**Proteome changes in human HAP1 cells after 6 hours of the NUDT5 degrader dNUDT5**

HAP1 cells were treated with 100 nM dNUDT5 or DMSO vehicle for 6 hours and their whole-cell proteomes compared. dNUDT5 is a PROTAC that engages the NUDIX hydrolase NUDT5 and the E3 ligase cereblon, driving ubiquitination and proteasomal degradation of NUDT5. Loss of NUDT5 protein, but not inhibition of its enzymatic activity, makes cells less sensitive to 6-thioguanine.

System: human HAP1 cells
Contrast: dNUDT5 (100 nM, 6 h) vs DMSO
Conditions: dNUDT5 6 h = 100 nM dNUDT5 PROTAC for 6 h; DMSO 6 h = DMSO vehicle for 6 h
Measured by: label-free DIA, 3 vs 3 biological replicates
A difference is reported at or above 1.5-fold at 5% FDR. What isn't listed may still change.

Of 6224 proteins tested, none was higher and 1 lower in “dNUDT5 6 h” than in “DMSO 6 h”.

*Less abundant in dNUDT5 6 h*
symbol,protein_name,fold_change,same_direction_in
NUDT5,ADP-sugar pyrophosphatase,3.2x,3/3

NUDT5 is the one protein that passes the test for a decrease, already reduced about threefold within 6 hours, showing rapid degradation. None pass for an increase, which is compatible with a fairly selective degrader at this early time point.